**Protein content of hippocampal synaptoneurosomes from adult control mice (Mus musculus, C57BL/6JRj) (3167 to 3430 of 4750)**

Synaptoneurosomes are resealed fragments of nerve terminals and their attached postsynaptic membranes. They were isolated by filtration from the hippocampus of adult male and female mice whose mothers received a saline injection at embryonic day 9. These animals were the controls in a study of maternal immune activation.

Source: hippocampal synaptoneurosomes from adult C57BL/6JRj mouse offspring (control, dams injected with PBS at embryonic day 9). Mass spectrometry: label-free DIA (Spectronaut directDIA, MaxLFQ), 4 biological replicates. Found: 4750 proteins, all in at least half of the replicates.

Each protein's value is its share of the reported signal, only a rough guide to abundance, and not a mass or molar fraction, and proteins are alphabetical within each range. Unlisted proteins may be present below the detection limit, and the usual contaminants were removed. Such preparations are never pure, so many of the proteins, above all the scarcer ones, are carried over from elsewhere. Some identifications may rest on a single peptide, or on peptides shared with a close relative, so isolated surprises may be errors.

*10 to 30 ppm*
gene	protein	annotated_in
Abhd10	Palmitoyl-protein thioesterase ABHD10, mitochondrial	mitochondrion
Abhd14b	Putative protein-lysine deacylase ABHD14B	cytoplasm and nucleus
Adpgk	ADP-dependent glucokinase	secreted
Adss1	Adenylosuccinate synthetase isozyme 1	cytoplasm and membrane
Afg1l	AFG1-like ATPase	mitochondrion
Agps	Alkyldihydroxyacetonephosphate synthase, peroxisomal	peroxisome
Akap1	A-kinase anchor protein 1, mitochondrial	mitochondrion and endoplasmic reticulum
Alg1	Chitobiosyldiphosphodolichol beta-mannosyltransferase	endoplasmic reticulum
Alg9	Alpha-1,2-mannosyltransferase ALG9	endoplasmic reticulum
Amacr	Alpha-methylacyl-CoA racemase	peroxisome and mitochondrion
Anp32a	Acidic leucine-rich nuclear phosphoprotein 32 family member A	nucleus and cytoplasm
Ap3m1	AP-3 complex subunit mu-1	Golgi and cytoplasmic vesicle membrane
Apba2	Amyloid-beta A4 precursor protein-binding family A member 2	
Apbb1	Amyloid beta precursor protein binding family B member 1	cell membrane and cytoplasm
Apc	Adenomatous polyposis coli protein	cell junction and adherens junction
Arfgap2	ADP-ribosylation factor GTPase-activating protein 2	cytoplasm and Golgi
Arhgap35	Rho GTPase-activating protein 35	cytoplasm and cytoskeleton
Arpp21	cAMP-regulated phosphoprotein 21	cytoplasm
Astn2	Astrotactin-2	membrane and perikaryon
Atg5	Autophagy protein 5	cytoplasm and preautophagosomal structure membrane
Atox1	Copper transport protein ATOX1	
Bag2	BAG family molecular chaperone regulator 2	
Bet1	BET1 homolog	endoplasmic reticulum and Golgi
Bzw2	eIF5-mimic protein 1	cytoplasm
Capn1	Calpain-1 catalytic subunit	cytoplasm and cell membrane
Cc2d1a	Coiled-coil and C2 domain-containing protein 1A	cytoplasm and nucleus
Ccdc47	PAT complex subunit CCDC47	endoplasmic reticulum and rough endoplasmic reticulum membrane
Ccdc88a	Girdin	cell membrane and cytoplasm
Cck	Cholecystokinin	secreted
Cdh20	Cadherin-20	cell membrane
Cdh6	Cadherin-6	cell membrane
Cdk14	Cyclin-dependent kinase 14	cell membrane and cytoplasm
Chchd7	Coiled-coil-helix-coiled-coil-helix domain-containing protein 7	mitochondrion
Chm	Rab proteins geranylgeranyltransferase component A 1	cytoplasm and cytosol
Chmp5	Charged multivesicular body protein 5	cytoplasm and cytosol
Clcn6	H(+)/Cl(-) exchange transporter 6	late endosome membrane
Clic4	Chloride intracellular channel protein 4	cytoplasm and cytoskeleton
Clptm1l	Lipid scramblase CLPTM1L	endoplasmic reticulum
Clvs2	Clavesin-2	Golgi and early endosome membrane
Cnih3	Protein cornichon homolog 3	postsynaptic cell membrane
Cnih4	Protein cornichon homolog 4	membrane and endoplasmic reticulum
Cnot11	CCR4-NOT transcription complex subunit 11	cytoplasm and nucleus
Cnpy2	Protein canopy homolog 2	endoplasmic reticulum
Cnpy3	Protein canopy homolog 3	endoplasmic reticulum
Cnst	Consortin	cell membrane and Golgi
Cntnap5a	Contactin-associated protein like 5-1	membrane
Cpq	Carboxypeptidase Q	endoplasmic reticulum and Golgi
Csnk1g3	Casein kinase I isoform gamma-3	cytoplasm
Ctsf	Cathepsin F	lysosome
Ctsl	Procathepsin L	lysosome and apical cell membrane
Ctsz	Cathepsin Z	lysosome
Cul1	Cullin-1	
Dctn5	Dynactin subunit 5	cytoplasm and cytoskeleton
Dctn6	Dynactin subunit 6	cytoplasm and cytoskeleton
Dcun1d3	DCN1-like protein 3	cell membrane and cytoplasm
Dennd11	DENN domain-containing protein 11	
Dhx9	ATP-dependent RNA helicase A	nucleus and nucleoplasm
Diaph2	Protein diaphanous homolog 2	
Dnajb4	DnaJ homolog subfamily B member 4	cytoplasm and cell membrane
Dnajb5	DnaJ homolog subfamily B member 5	
Dpy19l1	Protein C-mannosyl-transferase DPY19L1	endoplasmic reticulum
Ednrb	Endothelin receptor type B	cell membrane
Eif3d	Eukaryotic translation initiation factor 3 subunit D	cytoplasm
Elmod2	ELMO domain-containing protein 2	
Eml6	Echinoderm microtubule-associated protein-like 6	cytoplasm and cytoskeleton
Epb41	Protein 4.1	nucleus and cytoplasm
Ephx2	Bifunctional epoxide hydrolase 2	cytoplasm and peroxisome
Erbin	Erbin	cell junction and hemidesmosome
Ewsr1	RNA-binding protein EWS	nucleus and cytoplasm
Fahd1	Oxaloacetate tautomerase FAHD1, mitochondrial	mitochondrion and cytoplasm
Fam234b	Protein FAM234B	membrane and Golgi
Fbxl17	F-box/LRR-repeat protein 17	cytoplasm and nucleus
Fbxl4	F-box/LRR-repeat protein 4	cytoplasm and nucleus
Fdx2	Ferredoxin-2, mitochondrial	mitochondrion
Foxred1	FAD-dependent oxidoreductase domain-containing protein 1	mitochondrion
Frs2	Fibroblast growth factor receptor substrate 2	membrane
Fsd1l	FSD1-like protein	
Fut8	Alpha-(1,6)-fucosyltransferase	Golgi
Fzd2	Frizzled-2	membrane and cell membrane
G6pc3	Glucose-6-phosphatase 3	endoplasmic reticulum
Gabrb1	Gamma-aminobutyric acid receptor subunit beta-1	postsynaptic cell membrane and cell membrane
Gatm	Glycine amidinotransferase, mitochondrial	mitochondrion
Gclc	Glutamate--cysteine ligase catalytic subunit	
Gga3	ADP-ribosylation factor-binding protein GGA3	Golgi and endosome membrane
Gipc1	PDZ domain-containing protein GIPC1	cytoplasm and membrane
Gjc2	Gap junction gamma-2 protein	cell membrane and cell junction
Glo1	Lactoylglutathione lyase	
Gnpda2	Glucosamine-6-phosphate deaminase 2	cytoplasm
Golm2	Protein GOLM2	membrane
Gprasp1	G-protein coupled receptor-associated sorting protein 1	cytoplasm
Grik5	Glutamate receptor ionotropic, kainate 5	cell membrane and postsynaptic cell membrane
Grm4	Metabotropic glutamate receptor 4	cell membrane
Gstz1	Maleylacetoacetate isomerase	cytoplasm
Hdgf	Hepatoma-derived growth factor	nucleus and cytoplasm
Herc4	Probable E3 ubiquitin-protein ligase HERC4	cytoplasm and cytosol
Hm13	Signal peptide peptidase	endoplasmic reticulum and membrane
Hnrnpab	Heterogeneous nuclear ribonucleoprotein A/B	nucleus and cytoplasm
Inpp4b	Type II inositol 3,4-bisphosphate 4-phosphatase	
Iqcb1	IQ calmodulin-binding motif-containing protein 1	cytoplasm and cytoskeleton
Isoc2a	Isochorismatase domain-containing protein 2A	cytoplasm and nucleus
Itga6	Integrin alpha-6	cell membrane
Jagn1	Protein jagunal homolog 1	endoplasmic reticulum
Jak1	Tyrosine-protein kinase JAK1	endomembrane system
Jam2	Junctional adhesion molecule B	cell membrane and cell junction
Jmy	Junction-mediating and -regulatory protein	nucleus and cytoplasmic vesicle
Kazn	Kazrin	cell junction and nucleus
Kcnb1	Potassium voltage-gated channel subfamily B member 1	cell membrane and perikaryon
Kcnc4	Voltage-gated potassium channel KCNC4	membrane
Kcnj6	G protein-activated inward rectifier potassium channel 2	membrane
Keap1	Kelch-like ECH-associated protein 1	cytoplasm and nucleus
Kiaa0319l	Dyslexia-associated protein KIAA0319-like protein	cytoplasmic granule membrane and Golgi
Kpna4	Importin subunit alpha-3	cytoplasm and nucleus
Lgalsl	Galectin-related protein	
Lhpp	Phospholysine phosphohistidine inorganic pyrophosphate phosphatase	cytoplasm and nucleus
Lingo2	Leucine-rich repeat and immunoglobulin-like domain-containing nogo receptor-interacting protein 2	membrane
Lipt2	Octanoyl-[acyl-carrier-protein]:protein N-octanoyltransferase LIPT2, mitochondrial	mitochondrion
Lmbrd1	Lysosomal cobalamin transport escort protein LMBD1	endoplasmic reticulum and lysosome
Lpcat3	Lysophospholipid acyltransferase 5	endoplasmic reticulum
Luzp1	Leucine zipper protein 1	cytoplasm and cytoskeleton
Lyn	Tyrosine-protein kinase Lyn	cell membrane and nucleus
Lypd1	Ly6/PLAUR domain-containing protein 1	cell membrane
Lypla1	Acyl-protein thioesterase 1	cytoplasm and cell membrane
Man2a2	Alpha-mannosidase 2x	Golgi
Map3k4	Mitogen-activated protein kinase kinase kinase 4	cytoplasm and perinuclear region
Map7d2	MAP7 domain-containing protein 2	cytoplasm and cytoskeleton
Mcam	Cell surface glycoprotein MUC18	membrane
Mesd	LRP chaperone MESD	endoplasmic reticulum
Mfsd6	Major facilitator superfamily domain-containing protein 6	membrane
Mkrn2	E3 ubiquitin-protein ligase makorin-2	cytoplasm and nucleus
Mrpl1	Large ribosomal subunit protein uL1m	mitochondrion
Mrpl14	Large ribosomal subunit protein uL14m	mitochondrion
Mrpl53	Large ribosomal subunit protein mL53	mitochondrion
Mrps12	Small ribosomal subunit protein uS12m	mitochondrion
Mrps2	Small ribosomal subunit protein uS2m	mitochondrion
Mrps7	Small ribosomal subunit protein uS7m	mitochondrion
Mrrf	Ribosome-recycling factor, mitochondrial	mitochondrion
Msra	Mitochondrial peptide methionine sulfoxide reductase	mitochondrion and cytoplasm
Mul1	Mitochondrial ubiquitin ligase activator of NFKB 1	mitochondrion and peroxisome
Mycbp	c-Myc-binding protein	cytoplasm and nucleus
Mydgf	Myeloid-derived growth factor	secreted and endoplasmic reticulum
Myef2	Myelin expression factor 2	nucleus
Myg1	MYG1 exonuclease	nucleus and nucleoplasm
Myorg	Myogenesis-regulating glycosidase	nucleus and endoplasmic reticulum
Napepld	N-acyl-phosphatidylethanolamine-hydrolyzing phospholipase D	Golgi and early endosome membrane
Ndufa1	NADH dehydrogenase [ubiquinone] 1 alpha subcomplex subunit 1	mitochondrion
Neto2	Neuropilin and tolloid-like protein 2	cell membrane
Nipsnap3b	Protein NipSnap homolog 3B	cytoplasm and cytosol
Nit2	Omega-amidase NIT2	cytoplasm
Nt5e	5'-nucleotidase	cell membrane
Nudcd2	NudC domain-containing protein 2	chromosome and centromere
Nudt5	ADP-sugar pyrophosphatase	nucleus
Numb	Protein numb homolog	cell membrane and endosome membrane
Olfm3	Noelin-3	secreted and synapse
Oplah	5-oxoprolinase	cytoplasm and cytosol
Oxnad1	Oxidoreductase NAD-binding domain-containing protein 1	
P0C913	Overexpressed in colon carcinoma 1 protein homolog	
P2rx7	P2X purinoceptor 7	cell membrane
Pacs2	Phosphofurin acidic cluster sorting protein 2	endoplasmic reticulum and mitochondrion
Pacsin3	Protein kinase C and casein kinase II substrate protein 3	cytoplasm and cell membrane
Pals1	Protein PALS1	Golgi and cell membrane
Pced1b	PC-esterase domain-containing protein 1B	
Pde12	2',5'-phosphodiesterase 12	mitochondrion
Pdf	Peptide deformylase, mitochondrial	mitochondrion
Pepd	Xaa-Pro dipeptidase	
Pex11b	Peroxisomal membrane protein 11B	peroxisome
Pfdn6	Prefoldin subunit 6	
Pik3r2	Phosphatidylinositol 3-kinase regulatory subunit beta	
Pithd1	PITH domain-containing protein 1	cytoplasm
Pitpnm3	Membrane-associated phosphatidylinositol transfer protein 3	endomembrane system
Plcd1	1-phosphatidylinositol 4,5-bisphosphate phosphodiesterase delta-1	
Pls1	Plastin-1	cytoplasm and cell projection
Poglut1	Protein O-glucosyltransferase 1	endoplasmic reticulum
Porcn	Protein-serine O-palmitoleoyltransferase porcupine	endoplasmic reticulum
Ppm1f	Protein phosphatase 1F	
Ppm1l	Protein phosphatase 1L	membrane
Ppp2r5a	Serine/threonine-protein phosphatase 2A 56 kDa regulatory subunit alpha isoform	cytoplasm and nucleus
Prkag1	5'-AMP-activated protein kinase subunit gamma-1	
Prr7	Proline-rich protein 7	cell membrane and postsynaptic cell membrane
Psen1	Presenilin-1	endoplasmic reticulum and Golgi
Psmd7	26S proteasome non-ATPase regulatory subunit 7	
Ptbp1	Polypyrimidine tract-binding protein 1	nucleus
Ptbp2	Polypyrimidine tract-binding protein 2	nucleus
Ptpn3	Tyrosine-protein phosphatase non-receptor type 3	cell membrane and cytoplasm
Ptpn4	Tyrosine-protein phosphatase non-receptor type 4	cell membrane and cytoplasm
Ptprt	Receptor-type tyrosine-protein phosphatase T	membrane
Pym1	Partner of Y14 and mago	cytoplasm and nucleus
Q8VE95	UPF0598 protein C8orf82 homolog	
Qrsl1	Glutamyl-tRNA(Gln) amidotransferase subunit A, mitochondrial	mitochondrion
Rab11fip2	Rab11 family-interacting protein 2	cell membrane and recycling endosome membrane
Ralgapa1	Ral GTPase-activating protein subunit alpha-1	cytoplasm and nucleus
Retreg3	Reticulophagy regulator 3	endoplasmic reticulum
Ric8a	Chaperone Ric-8A	cytoplasm and cell cortex
Rln3	Relaxin-3	secreted
Rnasek	Ribonuclease kappa	endomembrane system and cytoplasmic vesicle
Romo1	Reactive oxygen species modulator 1	mitochondrion
Rras	Ras-related protein R-Ras	cell membrane
Ryr3	Ryanodine receptor 3	sarcoplasmic reticulum membrane
Sbf2	Myotubularin-related protein 13	cytoplasm and perinuclear region
Sdhaf1	Succinate dehydrogenase assembly factor 1, mitochondrial	mitochondrion
Sdhaf2	Succinate dehydrogenase assembly factor 2, mitochondrial	mitochondrion
Sec14l2	SEC14-like protein 2	cytoplasm and nucleus
Selenot	Thioredoxin reductase-like selenoprotein T	endoplasmic reticulum
Serpinb1a	Leukocyte elastase inhibitor A	secreted and cytoplasm
Set	Protein SET	cytoplasm and cytosol
Sez6	Seizure protein 6	cell membrane and cell projection
Sgtb	Small glutamine-rich tetratricopeptide repeat-containing protein beta	
Sidt2	SID1 transmembrane family member 2	lysosome and cell membrane
Slc12a4	Solute carrier family 12 member 4	cell membrane
Slc12a6	Solute carrier family 12 member 6	cell membrane and basolateral cell membrane
Slc12a7	Solute carrier family 12 member 7	cell membrane
Slc22a4	Solute carrier family 22 member 4	apical cell membrane and mitochondrion
Slc35b4	Nucleotide sugar transporter SLC35B4	endoplasmic reticulum
Slc38a7	Sodium-coupled neutral amino acid transporter 7	lysosome and cell projection
Slc8a3	Sodium/calcium exchanger 3	cell membrane and perikaryon
Slco3a1	Solute carrier organic anion transporter family member 3A1	basolateral cell membrane and apical cell membrane
Slitrk2	SLIT and NTRK-like protein 2	membrane and cell membrane
Smpd2	Sphingomyelin phosphodiesterase 2	cell membrane
Snx30	Sorting nexin-30	early endosome membrane
Spata2l	Spermatogenesis-associated protein 2-like protein	
Spred2	Sprouty-related, EVH1 domain-containing protein 2	cell membrane and cytoplasmic vesicle
Srpra	Signal recognition particle receptor subunit alpha	endoplasmic reticulum
Srsf7	Serine/arginine-rich splicing factor 7	nucleus and cytoplasm
Sstr2	Somatostatin receptor type 2	cell membrane and cytoplasm
Stau1	Double-stranded RNA-binding protein Staufen homolog 1	cytoplasm and rough endoplasmic reticulum
Steap3	Metalloreductase STEAP3	endosome membrane
Stk25	Serine/threonine-protein kinase 25	cytoplasm and Golgi
Stx4	Syntaxin-4	cell membrane and cell projection
Stx5	Syntaxin-5	endoplasmic reticulum and Golgi
Suox	Sulfite oxidase, mitochondrial	mitochondrion
Tars3	Threonine--tRNA ligase 2, cytoplasmic	cytoplasm and nucleus
Tbc1d15	TBC1 domain family member 15	cytoplasm
Tbc1d9b	TBC1 domain family member 9B	membrane
Tbk1	Serine/threonine-protein kinase TBK1	cytoplasm
Tial1	Nucleolysin TIAR	nucleus and cytoplasm
Tigar	Fructose-2,6-bisphosphatase TIGAR	cytoplasm and nucleus
Timm21	Mitochondrial import inner membrane translocase subunit Tim21	mitochondrion
Tiprl	TIP41-like protein	cytoplasm
Tmem106b	Transmembrane protein 106B	late endosome membrane and lysosome
Tmem119	Transmembrane protein 119	cell membrane and cytoplasm
Tmem120a	Transmembrane protein 120A	cell membrane and nucleus
Tmem143	Transmembrane protein 143	membrane
Tmx3	Protein disulfide-isomerase TMX3	endoplasmic reticulum
Top1	DNA topoisomerase 1	nucleus and nucleolus
Trappc11	Trafficking protein particle complex subunit 11	Golgi
Triap1	TP53-regulated inhibitor of apoptosis 1	mitochondrion
Tsc2	Tuberin	lysosome and cytoplasm
Tspan9	Tetraspanin-9	membrane
Ubash3b	Ubiquitin-associated and SH3 domain-containing protein B	cytoplasm and nucleus
Ube3b	Ubiquitin-protein ligase E3B	postsynaptic density
Ube3c	Ubiquitin-protein ligase E3C	
Uck1/Uck2	Uridine-cytidine kinase 1	
Uqcr11	Cytochrome b-c1 complex subunit 10	mitochondrion
Vars2	Valine--tRNA ligase, mitochondrial	mitochondrion
Vps28	Vacuolar protein sorting-associated protein 28 homolog	cell membrane and late endosome membrane
Vps8	Vacuolar protein sorting-associated protein 8 homolog	
Wipf2	WAS/WASL-interacting protein family member 2	cytoplasm and cytoskeleton
Wipi2	WD repeat domain phosphoinositide-interacting protein 2	preautophagosomal structure membrane
Wwox	WW domain-containing oxidoreductase	cytoplasm and nucleus
Ybx1	Y-box-binding protein 1	cytoplasm and nucleus
Zc3h15	Zinc finger CCCH domain-containing protein 15	cytoplasm and nucleus
Zdhhc14	Palmitoyltransferase ZDHHC14	endoplasmic reticulum and Golgi
Zfand2b	AN1-type zinc finger protein 2B	endoplasmic reticulum
Zfpl1	Zinc finger protein-like 1	Golgi
Zyg11b	Protein zyg-11 homolog B	